2-dehydro-3-deoxyphosphogluconate aldolase/4-hydroxy-2-oxoglutarate aldolase (eda) in Pseudomonas putida

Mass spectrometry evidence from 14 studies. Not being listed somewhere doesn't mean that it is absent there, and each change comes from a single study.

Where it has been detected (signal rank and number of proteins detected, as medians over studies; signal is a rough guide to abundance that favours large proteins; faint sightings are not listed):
- cultured cells — #93 of 2000 (13 studies, middle half 70 to 350)

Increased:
- L-malate added to D-alanine vs D-alanine alone — engineered Pseudomonas putida KT2440 strain grown in M9 minimal medium — 1.7x (n=3)
- gacA E197K and fabB L77P double mutant vs parental strain, both grown in 100 mM acetate — genome-reduced Pseudomonas putida KT2440 SEM1.4 cells grown on acetate minimal medium — 2.3x (n=4)

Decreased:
- acetate vs glucose as carbon source — Pseudomonas putida KT2440 wild-type strain cultures — 12x (n=3)
- glucose with acetate vs glucose alone — Pseudomonas putida KT2440 wild-type strain cultures — 1.8x (n=3)
- 48 h vs 8 h in deepwell plates — Pseudomonas putida KT2440 engineered strain 2595 — 2.4x (n=3)
- 48 h vs 8 h in tubes — Pseudomonas putida KT2440 engineered strain 2595 — 2.3x (n=3)
- 50 uM PQQ vs DMSO, start-phase culture — Pseudomonas putida KT2440 cells — 2.4x (n=4)
- acetate vs glucose as sole carbon source — rhamnolipid-producing Pseudomonas putida JAG1 (KT2440 derivative) cells grown in M9 mineral medium — 15x (n=5)